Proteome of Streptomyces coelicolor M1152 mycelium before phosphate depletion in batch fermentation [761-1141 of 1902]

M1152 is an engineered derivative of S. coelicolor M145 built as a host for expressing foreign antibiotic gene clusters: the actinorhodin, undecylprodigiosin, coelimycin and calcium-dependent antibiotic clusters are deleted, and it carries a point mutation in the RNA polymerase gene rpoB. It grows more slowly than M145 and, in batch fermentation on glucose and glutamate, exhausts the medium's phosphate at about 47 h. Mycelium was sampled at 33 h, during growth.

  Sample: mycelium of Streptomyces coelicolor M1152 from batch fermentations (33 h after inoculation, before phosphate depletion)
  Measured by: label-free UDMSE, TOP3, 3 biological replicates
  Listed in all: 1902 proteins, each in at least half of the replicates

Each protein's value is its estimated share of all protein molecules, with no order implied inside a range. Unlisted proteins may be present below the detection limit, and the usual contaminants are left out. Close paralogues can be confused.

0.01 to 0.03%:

| Gene or accession | Description |
| --- | --- |
| actII-3 | Putative membrane protein ActII-3 |
| afsK | Serine/threonine-protein kinase AfsK |
| afsR | Regulatory protein AfsR |
| apt | Adenine phosphoribosyltransferase |
| argB | Acetylglutamate kinase |
| argF | Ornithine carbamoyltransferase |
| argS | Arginine--tRNA ligase |
| aroA1 | 3-phosphoshikimate 1-carboxyvinyltransferase 1 |
| aroK | Shikimate kinase |
| coaD | Phosphopantetheine adenylyltransferase |
| cobT | Nicotinate-nucleotide--dimethylbenzimidazole phosphoribosyltransferase |
| cpfC | Coproporphyrin III ferrochelatase |
| cutR | Transcriptional regulatory protein CutR |
| dapF | Diaminopimelate epimerase |
| dcd | dCTP deaminase, dUMP-forming |
| disA | DNA integrity scanning protein DisA |
| dxs2 | 1-deoxy-D-xylulose-5-phosphate synthase 2 |
| fbiC | FO synthase |
| galK | Galactokinase |
| glnR | Transcriptional regulatory protein GlnR |
| hemA | Glutamyl-tRNA reductase |
| hemB | Delta-aminolevulinic acid dehydratase |
| hemC1 | Porphobilinogen deaminase 1 |
| hisD | Histidinol dehydrogenase |
| idi | Isopentenyl-diphosphate Delta-isomerase |
| ispD | 2-C-methyl-D-erythritol 4-phosphate cytidylyltransferase |
| kdpB | Potassium-transporting ATPase ATP-binding subunit |
| lepA | Elongation factor 4 |
| ligA1 | DNA ligase 1 |
| lysA | Diaminopimelate decarboxylase |
| menG | Demethylmenaquinone methyltransferase |
| miaB | tRNA-2-methylthio-N(6)-dimethylallyladenosine synthase |
| mnmA | tRNA-specific 2-thiouridylase MnmA |
| moaC | Cyclic pyranopterin monophosphate synthase |
| mqnA | Chorismate dehydratase |
| mshB | 1D-myo-inositol 2-acetamido-2-deoxy-alpha-D-glucopyranoside deacetylase |
| mshD | Mycothiol acetyltransferase |
| murC | UDP-N-acetylmuramate--L-alanine ligase |
| murD | UDP-N-acetylmuramoylalanine--D-glutamate ligase |
| murE | UDP-N-acetylmuramoyl-L-alanyl-D-glutamate--2,6-diaminopimelate ligase |
| nadB | L-aspartate oxidase |
| ngcE | Diacetylchitobiose binding protein NgcE |
| nuoF | NADH-quinone oxidoreductase subunit F |
| obg | GTPase Obg |
| orn | Oligoribonuclease |
| pdxT | Pyridoxal 5'-phosphate synthase subunit PdxT |
| pgl | 6-phosphogluconolactonase |
| pglY | ATPase PglY |
| pglZ | Alkaline phosphatase-like protein PglZ |
| pkaB | Serine/threonine-protein kinase PkaB |
| pksC | Serine/threonine-protein kinase PksC |
| prfA | Peptide chain release factor 1 |
| pstB | Phosphate import ATP-binding protein PstB |
| pxpA | 5-oxoprolinase subunit A |
| pyrF | Orotidine 5'-phosphate decarboxylase |
| recN | DNA repair protein RecN |
| rimO | Ribosomal protein uS12 methylthiotransferase RimO |
| rpe | Ribulose-phosphate 3-epimerase |
| ruvC | Crossover junction endodeoxyribonuclease RuvC |
| SCO0174 | putative DNA-binding protein |
| SCO0186 | putative phytoene dehydrogenase (phytoene desaturase) (putative secreted protein) |
| SCO0187 | putative phytoene synthase |
| SCO0219 | putative nitrate reductase delta chain NarI2 |
| SCO0297 | putative secreted protein |
| SCO0302 | putative tetR-family transcriptional regulator |
| SCO0321 | putative carboxylesterase |
| SCO0382 | UDP-glucose/GDP-mannose family dehydrogenase (putative secreted protein) |
| SCO0383 | Glycosyltransferase subfamily 4-like N-terminal domain-containing protein |
| SCO0392 | putative methyltransferase |
| SCO0405 | SAM-dependent methyltransferase |
| SCO0462 | putative oxidoreductase |
| SCO0498 | putative peptide monooxygenase |
| SCO0524 | possible gluconolactonase precursor |
| SCO0546 | pyruvate carboxylase |
| SCO0580 | putative glycerone kinase |
| SCO0617 | Probable phosphoketolase |
| SCO0660 | probable solute-binding lipoprotein. |
| SCO0737 | putative oxidoreductase |
| SCO0768 | putative lipoprotein |
| SCO0782 | Putative ribose-phosphate pyrophosphokinase |
| SCO0797 | putative integral membrane protein. |
| SCO0803 | putative RNA polymerase sigma factor. |
| SCO0881 | Pirin family protein |
| SCO0913 | hypothetical protein |
| SCO0922 | putative reductase iron-sulfur protein |
| SCO1020 | TerD domain-containing protein |
| SCO1024 | AAA family ATPase |
| SCO1036 | putative phosphotriesterase-family protein |
| SCO1078 | putative lacI-family transcriptional regulator |
| SCO1085 | putative acyltransferase |
| SCO1094 | putative tetR-family regulatory protein |
| SCO1112 | putative oxidoreductase |
| SCO1132 | putative oxidoreductase |
| SCO1133 | putative oxidoreductase_ molybdopterin binding subunit |
| SCO1152 | putative helicase |
| SCO1198 | putative acyl-CoA dehydrogenase |
| SCO1204 | putative aldehyde dehydrogenase |
| SCO1209 | putative acyl-CoA dehydrogenase |
| SCO1210 | putative transcriptional regulatory protein |
| SCO1212 | putative ligase |
| SCO1290 | putative secreted alkaline phosphatase |
| SCO1304 | CoA-binding domain-containing protein |
| SCO1344 | putative solute binding transport lipoprotein |
| SCO1361 | Pyridoxamine 5'-phosphate oxidase family protein |
| SCO1404 | Tetratricopeptide repeat protein |
| SCO1441 | 3_4-dihydroxy-2-butanone 4-phosphate synthase |
| SCO1443 | putative riboflavin synthase |
| SCO1507 | putative integral membrane protein |
| SCO1521 | Probable transcriptional regulatory protein SCO1521 |
| SCO1527 | putative membrane transferase |
| SCO1553 | putative uroporphyrin-III methyltransferase |
| SCO1623 | FAD-binding FR-type domain-containing protein |
| SCO1629 | conserved hypothetical protein SCI41.12c |
| SCO1630 | putative integral membrane protein |
| SCO1631 | putative helicase |
| SCO1636 | WYL domain-containing protein |
| SCO1657 | putative methionine synthase |
| SCO1665 | DUF3090 domain-containing protein |
| SCO1671 | ATP-binding domain-containing protein |
| SCO1706 | putative aldehyde dehydrogenase |
| SCO1745 | putative two-component system response regulator |
| SCO1775 | Nudix hydrolase domain-containing protein |
| SCO1777 | Trehalase |
| SCO1816 | TldD/PmbA family protein |
| SCO1857 | putative bifunctional protein (CbiGH) |
| SCO1868 | Aminotransferase class V domain-containing protein |
| SCO1871 | putative aldehyde dehydrogenase |
| SCO1898 | putative substrate binding protein |
| SCO1917 | HTH tetR-type domain-containing protein |
| SCO1920 | NIF system FeS cluster assembly NifU N-terminal domain-containing protein |
| SCO1938 | Glucose-6-phosphate dehydrogenase assembly protein OpcA |
| SCO1959 | Maleylpyruvate isomerase family mycothiol-dependent enzyme |
| SCO1964 | putative export associated protein |
| SCO2012 | putative branched chain amino acid transport ATP- binding protein |
| SCO2026 | putative glutamate synthase large subunit |
| SCO2065 | DUF2252 domain-containing protein |
| SCO2068 | putative secreted alkaline phosphatase |
| SCO2080 | Pyridoxal phosphate homeostasis protein |
| SCO2088 | putative UDP-N-acetylmuramoylalanyl-D-glutamyl- 2_6-diaminopimelate- D-alanyl-alanyl ligase |
| SCO2093 | carbonic anhydrase |
| SCO2103 | 5_10-methylenetetrahydrofolate reductase |
| SCO2116 | putative secreted protein |
| SCO2138 | Uncharacterized protein |
| SCO2146 | putative aminotransferase |
| SCO2196 | putative integral membrane protein |
| SCO2206 | Unknown Entry |
| SCO2231 | putative maltose-binding protein |
| SCO2243 | putative TetR-family transcriptional regulator. |
| SCO2257 | probable ABC transporter_ ATP-binding component. |
| SCO2278 | Uncharacterized lipoprotein SCO2278 |
| SCO2282 | rRNA methyltransferase |
| SCO2321 | putative secreted protein |
| SCO2339 | FHA domain-containing protein |
| SCO2371 | pyruvate dehydrogenase E1 component |
| SCO2373 | tetracenomycin C efflux protein |
| SCO2383 | putative secreted protein |
| SCO2384 | Uncharacterized protein |
| SCO2405 | putative sugar-transport ATP binding protein |
| SCO2439 | putative calcium-binding protein |
| SCO2508 | putative metal uptake regulation protein |
| SCO2524 | Uncharacterized protein |
| SCO2529 | putative metalloprotease. |
| SCO2538 | Cytidine deaminase |
| SCO2548 | putative Hit-family protein. |
| SCO2570 | putative secreted protein. |
| SCO2598 | putative dehydrogenase |
| SCO2614 | folylpolyglutamate synthase |
| SCO2634 | Uncharacterized protein |
| SCO2668 | VWFA domain-containing protein |
| SCO2691 | Uncharacterized protein |
| SCO2761 | putative secreted tripeptidyl aminopeptidase |
| SCO2770 | agmatinase |
| SCO2771 | Phosphatase SCO2771 |
| SCO2831 | probable amino acid ABC transporter protein_ ATP- binding component. |
| SCO2847 | putative oxidoreductase. |
| SCO2878 | Uncharacterized protein |
| SCO2941 | 2Fe-2S ferredoxin-type domain-containing protein |
| SCO2975 | FHA domain-containing protein |
| SCO2978 | putative secreted protein |
| SCO2996 | putative ABC transporter ATP-binding protein |
| SCO3001 | Uncharacterized protein |
| SCO3013 | putative two-component system response regulator |
| SCO3048 | putative membrane protein |
| SCO3051 | acyl-CoA dehydrogenase |
| SCO3063 | putative two-component system reponse regulator |
| SCO3079 | putative thiolase |
| SCO3119 | Unknown Entry |
| SCO3137 | UDP-glucose 4-epimerase |
| SCO3145 | putative secreted protein |
| SCO3147 | putative ABC transporter ATP-binding subunit |
| SCO3151 | TatD family hydrolase |
| SCO3156 | putative penicillin-binding protein (putative secreted protein) |
| SCO3184 | putative penicillin acylase (EC 3.5.1.11). |
| SCO3196 | putative fructose-specific permease |
| SCO3226 | two component system response regulator |
| SCO3261 | putative ATP-binding protein |
| SCO3285 | putative large glycine/alanine rich protein |
| SCO3289 | putative large membrane protein |
| SCO3298 | putative oxidoreductase |
| SCO3328 | Helix-turn-helix domain-containing protein |
| SCO3335 | putative araC-family transcriptional regulator |
| SCO3367 | putative tetR-family regulator |
| SCO3401 | putative hydroxymethyldihydropteridine pyrophosphokinase |
| SCO3405 | putative hypoxanthine phosphoribosyltransferase |
| SCO3433 | Clp R domain-containing protein |
| SCO3548 | putative anti-sigma factor |
| SCO3556 | putative secretory protein |
| SCO3559 | putative oxidoreductase |
| SCO3569 | putative endonuclease |
| SCO3582 | putative secreted protein |
| SCO3632 | HTH marR-type domain-containing protein |
| SCO3667 | putative secreted solute-binding protein |
| SCO3673 | putative iron-sulphur-binding reductase |
| SCO3693 | DUF1707 domain-containing protein |
| SCO3740 | putative histidine kinase |
| SCO3748 | cold shock protein |
| SCO3761 | Uncharacterized protein |
| SCO3791 | VWFA domain-containing protein |
| SCO3800 | putative acyl-CoA dehydrogenase |
| SCO3844 | putative secreted protein |
| SCO3903 | Alanine racemase N-terminal domain-containing protein |
| SCO3917 | N-acetyltransferase domain-containing protein |
| SCO3929 | Tetratricopeptide repeat protein |
| SCO3948 | putative two component sensor |
| SCO3958 | ABC transporter ATP-binding protein |
| SCO3999 | putative lipoprotein |
| SCO4006 | putative fatty acid CoA ligase |
| SCO4009 | putative bifunctional protein (histidine kinase and regulator) |
| SCO4033 | putative membrane protein |
| SCO4058 | ATPase |
| SCO4059 | putative transcriptional regulator |
| SCO4066 | Competence protein CoiA nuclease-like domain-containing protein |
| SCO4067 | DNA polymerase III subunit gamma |
| SCO4085 | lipoprotein |
| SCO4136 | Metal-sensitive transcriptional regulator |
| SCO4137 | DUF47 domain-containing protein |
| SCO4186 | Uncharacterized N-acetyltransferase SCO4186 |
| SCO4190 | putative GntR-family transcriptional regulator |
| SCO4236 | putative tRNA/rRNA methyltransferase |
| SCO4254 | Uncharacterized protein |
| SCO4256 | putative hydrolytic protein |
| SCO4282 | putative dimeric protein |
| SCO4323 | putative hydrolase |
| SCO4325 | cold shock protein B |
| SCO4331 | Molecular chaperone Hsp90 |
| SCO4388 | putative citrate synthase |
| SCO4397 | putative ABC transport system ATP-binding protein |
| SCO4399 | Transcriptional regulator |
| SCO4402 | Uncharacterized protein |
| SCO4409 | putative RNA polymerase sigma factor |
| SCO4411 | putative calcium binding protein |
| SCO4441 | putative DNA-binding protein |
| SCO4475 | putative cytochrome biogenesis related protein |
| SCO4477 | putative merR-family transcriptional regulatory protein |
| SCO4490 | putative decarboxylase SCD69.10 |
| SCO4524 | putative membrane protein |
| SCO4590 | Glyoxalase-like domain-containing protein |
| SCO4596 | putative two-component system response regulator |
| SCO4675 | Rpn family recombination-promoting nuclease/putative transposase |
| SCO4775 | serine/threonine protein kinase |
| SCO4779 | serine/threonine protein kinase |
| SCO4792 | putative two-component system DNA-binding response regulator |
| SCO4797 | putative ATP-dependent DNA helicase II |
| SCO4812 | putative integral membrane protein |
| SCO4817 | putative serine/threonine protein kinase |
| SCO4826 | putative membrane protein |
| SCO4847 | putative D-alanyl-D-alanine carboxypeptidase |
| SCO4869 | methylmalonyl CoA mutase |
| SCO4886 | putative sugar ABC transporter ATP-binding protein |
| SCO4915 | putative integral membrane protein |
| SCO4957 | putative membrane protein |
| SCO5022 | putative lipoprotein |
| SCO5028 | putative ATP-binding protein |
| SCO5038 | putative integral membrane protein |
| SCO5039 | putative penicillin-binding protein |
| SCO5059 | polyphosphate glucokinase |
| SCO5128 | putative membrane protein |
| SCO5136 | putative aminotransferase |
| SCO5151 | Uncharacterized protein |
| SCO5172 | putative hydrolase |
| SCO5186 | NAD(+) diphosphatase |
| SCO5244 | anti-sigma factor |
| SCO5264 | Transcription regulator PadR N-terminal domain-containing protein |
| SCO5277 | putative magnesium chelatase |
| SCO5291 | hypothetical protein |
| SCO5333 | YDG domain-containing protein |
| SCO5337 | XRE family transcriptional regulator |
| SCO5353 | diaminopimelate decarboxylase |
| SCO5362 | Putative threonylcarbamoyl-AMP synthase |
| SCO5390 | putative alkanal monooxygenase (luciferase) |
| SCO5406 | AIM24 family protein |
| SCO5435 | putative two-component sensor kinase |
| SCO5458 | putative lipoprotein |
| SCO5459 | putative enoyl-coA hydratase |
| SCO5465 | Pyrroline-5-carboxylate reductase catalytic N-terminal domain-containing protein |
| SCO5478 | oligopeptide transport system integral membrane protein |
| SCO5510 | putative dehydrogenase |
| SCO5534 | putative secreted lyase |
| SCO5539 | conserved hypothetical protein SC1C2.20c |
| SCO5544 | putative membrane protein SC1C2.25c |
| SCO5569 | Cell division initiation protein |
| SCO5577 | putative chromosome associated protein |
| SCO5589 | SAM-dependent methyltransferase |
| SCO5605 | Uncharacterized protein |
| SCO5661 | GP-PDE domain-containing protein |
| SCO5662 | Aminodeoxyfutalosine deaminase |
| SCO5678 | putative regulatory protein |
| SCO5724 | ESAT-6-like protein |
| SCO5728 | putative secreted protein |
| SCO5729 | PPE domain-containing protein |
| SCO5796 | conserved hypothetical protein SC4H2.17 |
| SCO5797 | putative secreted protein |
| SCO5864 | DUF4193 domain-containing protein |
| SCO5892 | polyketide synthase |
| SCO5893 | oxidoreductase |
| SCO5895 | putative methyltransferase |
| SCO5897 | putative oxidase |
| SCO5945 | putative transferase |
| SCO5973 | putative phosphatase |
| SCO6003 | putative DNA-binding protein |
| SCO6027 | acetyl-coa acetyltransferase (thiolase) |
| SCO6061 | putative oxidoreductase |
| SCO6078 | putative alpha amylase |
| SCO6095 | putative ABC transporter ATP-binding protein |
| SCO6096 | putative lipoprotein |
| SCO6099 | adenylylsulfate kinase |
| SCO6111 | putative oligopeptide ABC transporter ATP- binding protein |
| SCO6155 | pyruvate dehydrogenase |
| SCO6192 | Winged helix DNA-binding domain-containing protein |
| SCO6193 | putative transcriptional regulator |
| SCO6243 | malate synthase |
| SCO6273 | putative type I polyketide synthase |
| SCO6445 | putative inositol monophosphatase |
| SCO6451 | putative substrate binding protein |
| SCO6471 | putative citratelyase |
| SCO6474 | putative transcriptional regulator |
| SCO6517 | uvrA-like protein |
| SCO6534 | putative nitrate reductase beta chain NarH |
| SCO6535 | putative nitrate reductase alpha chain NarG |
| SCO6536 | SAM-dependent methyltransferase |
| SCO6593 | Methyl-accepting transducer domain-containing protein |
| SCO6607 | SAM-dependent methyltransferase |
| SCO6621 | Pyrrolo-quinoline quinone repeat domain-containing protein |
| SCO6637 | CBS domain-containing protein |
| SCO6759 | putative phytoene synthase |
| SCO6764 | putative squalene-hopene cyclase |
| SCO6789 | putative fatty oxidation protein |
| SCO6795 | conserved hypothetical protein SC1A2.04. |
| SCO6832 | methylmalonyll-CoA mutase |
| SCO6961 | Amidohydrolase-related domain-containing protein |
| SCO7013 | putative sugar-binding lipoprotein. |
| SCO7027 | probable LacI-family transcriptional regulator |
| SCO7034 | putative aminotransferase (fragment) |
| SCO7056 | putative gntR-family transcriptional regulator |
| SCO7057 | putative esterase |
| SCO7141 | Putative NADH dehydrogenase/NAD(P)H nitroreductase SCO7141 |
| SCO7147 | putative ketoreductase |
| SCO7168 | putative gntR-family transcriptional regulator |
| SCO7189 | DUF2630 family protein |
| SCO7244 | probable long-chain-fatty-acid-CoA ligase. |
| SCO7270 | putative transcriptional regulator |
| SCO7366 | Maleylpyruvate isomerase family mycothiol-dependent enzyme |
| SCO7463 | putative sensor histidine kinase |
| SCO7525 | putative oxidoreductase |
| SCO7562 | putative transcriptional regulator |
| SCO7631 | putative secreted protein |
| SCO7632 | GlcNAc-PI de-N-acetylase |
| SCO7654 | putative oxidoreductase |
| SCO7770 | Tetratricopeptide repeat protein |
| secD | Protein translocase subunit SecD |
| secE | Protein translocase subunit SecE |
| secF | Protein translocase subunit SecF |
| sigR | ECF RNA polymerase sigma factor SigR |
| sti1 | Subtilase-type protease inhibitor |
| tap | Tripeptidyl aminopeptidase |
| trkA | Trk system potassium uptake protein TrkA |
| trpA | Tryptophan synthase alpha chain |
| tuf3 | Elongation factor Tu-3 |
| ung2 | Uracil-DNA glycosylase 2 |
| xylA | Xylose isomerase |
| xylB | Xylulose kinase |